Title: Ogdh (Oxoglutarate dehydrogenase (succinyl-transferring)) in Drosophila melanogaster

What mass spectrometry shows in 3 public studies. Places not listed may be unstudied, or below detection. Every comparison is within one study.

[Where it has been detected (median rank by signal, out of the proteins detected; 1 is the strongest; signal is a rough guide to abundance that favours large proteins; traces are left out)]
  prepupa	rank 310 of 6900 (1 study)
  larva	rank 410 of 5100 (2 studies, 400 to 420)

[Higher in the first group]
  P. entomophila infection (6 h) vs uninfected [dissected guts of adult male Drosophila melanogaster]: 1.5x (n=5)
  P. entomophila infection (16 h) vs uninfected [dissected guts of adult male Drosophila melanogaster]: 1.6x (n=5)
  P. entomophila infection (16 h) vs uninfected [dissected guts of adult female Drosophila melanogaster]: 1.8x (n=5)